Streptavidin pull-down of biotin-tagged Zbtb2 from mouse TNG-A embryonic stem cell nuclei

Zbtb2 is a BTB/POZ zinc finger transcription factor involved in mouse embryonic stem cell differentiation. TNG-A embryonic stem cells were transfected with the biotin ligase BirA and a doxycycline-inducible tagged Zbtb2, and tagged protein was captured from nuclear lysates on streptavidin beads. Two constructs are combined here: Zbtb2 carrying an AVI biotinylation tag, and a Zbtb2-HAF construct that acts as a dominant negative. Cells given no bait plasmid served as the background control.

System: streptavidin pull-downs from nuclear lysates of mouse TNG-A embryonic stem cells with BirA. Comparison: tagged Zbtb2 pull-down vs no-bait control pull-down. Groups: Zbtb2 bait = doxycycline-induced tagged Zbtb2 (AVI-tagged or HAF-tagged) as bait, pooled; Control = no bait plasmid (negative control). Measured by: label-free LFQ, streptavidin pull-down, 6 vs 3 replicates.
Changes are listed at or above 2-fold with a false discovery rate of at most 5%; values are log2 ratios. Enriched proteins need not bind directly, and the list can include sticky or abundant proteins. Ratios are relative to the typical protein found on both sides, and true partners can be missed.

Of 63 proteins tested, 37 were enriched.

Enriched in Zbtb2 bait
symbol,accession,log2 fold change
H3-3a/H3c2/H3c1/…,P84244,+5.1
H4c1,P62806,+4.5
Hist1h2bp/H2bc12/H2bc4/…,Q8CGP2,+3.9
H2ac12/H2aj/H2ac20/…,Q8CGP6,+3.4

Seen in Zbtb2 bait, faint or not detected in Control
gene name,accession,replicates detected
Zbtb2,Q3V3W4,6/6
Znf639,Q99KZ6,6/6
Rbbp4,Q60972,6/6
Zbtb25,G3UW50,6/6
Chd4,Q6PDQ2,6/6
Ubn2,Q80WC1,6/6
Gatad2a,Q8CHY6,6/6
Hdac2,P70288,6/6
Ncl,P09405,6/6
Gatad2b,Q8VHR5,6/6
Mta3,Q924K8,6/6
Hira,Q61666,6/6
Mta2,Q9R190,6/6
Mbd3,Q9Z2D8,6/6
H2az2/H2az1,Q3THW5,6/6
Mta1,Q8K4B0,6/6
H1-3,P43277,6/6
Hcfc1,Q61191,6/6
Chchd3,Q9CRB9,6/6
Rpl7a,P12970,6/6
Rpl13,P47963,6/6
Ruvbl2,Q9WTM5,6/6
Rplp2,P99027,6/6
Rpl4,Q9D8E6,6/6
Hdac1,O09106,5/6
Mybbp1a,Q7TPV4,6/6
Sall4,Q8BX22,5/6
Rps8,P62242,6/6
Rpl3,P27659,6/6
Trim28,Q62318,6/6
Rpl28,P41105,6/6
Rpl6,P47911,6/6
Rpl15,Q9CZM2,6/6

Core histones are strongly enriched, which likely reflects chromatin co-purifying with the bait. Beyond histones, the partners fall mainly into the NuRD complex (Chd4, Mta2, Mta3, Hdac2, Rbbp4, Gatad2a, Gatad2b) and the HIRA complex (Hira, Ubn2), together with Zbtb25 and Znf639. Because the two constructs behave differently, the list describes what they share and may hide differences between them.